== Sus scrofa PRORP, Proteasome subunit alpha type ==

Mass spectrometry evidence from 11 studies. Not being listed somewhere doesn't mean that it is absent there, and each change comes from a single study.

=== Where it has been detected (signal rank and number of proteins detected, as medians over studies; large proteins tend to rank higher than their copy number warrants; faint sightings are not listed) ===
- liver [#370 of 5600 (1 study)]
- lung [#380 of 4600 (1 study)]
- IPEC-J2 cells (Sus scrofa with Salmonella enterica) [#320 of 2100 (1 study)]
- IPEC-J2 cells [#330 of 2000 (1 study)]
- sperm [#320 of 1800 (1 study)]
- endometrium [#640 of 5100 (1 study)]
- kidney [#630 of 3300 (1 study)]
- sperm [#470 of 1700 (1 study)]
- heart left ventricle [#710 of 3500 (1 study)]
- artery [#730 of 2100 (1 study)]
- glomerulus [#890 of 1400 (1 study)]
- breast [#1100 of 2200 (1 study)]
- anterior pituitary cells [#2400 of 6400 (1 study)]